== Gallus gallus FLNA (Uncharacterized protein) ==

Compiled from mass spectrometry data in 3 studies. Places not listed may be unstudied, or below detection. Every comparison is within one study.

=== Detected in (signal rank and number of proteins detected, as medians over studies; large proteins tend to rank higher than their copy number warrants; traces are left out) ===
* midbrain; no. 260 of 5800 (1 study)
* chondrogenic micromass culture; no. 380 of 5900 (1 study)
* bursa of Fabricius (Gallus gallus with Reticuloendotheliosis virus); no. 740 of 5600 (1 study)

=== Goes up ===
* chondrogenic micromass cultures from chicken embryonic limb bud chondroprogenitor cells | day 15 vs day 1 of chondrogenic culture | 2.5x (n=3)
* chondrogenic micromass cultures from chicken embryonic limb bud chondroprogenitor cells | day 6 vs day 1 of chondrogenic culture | 1.9x (n=3)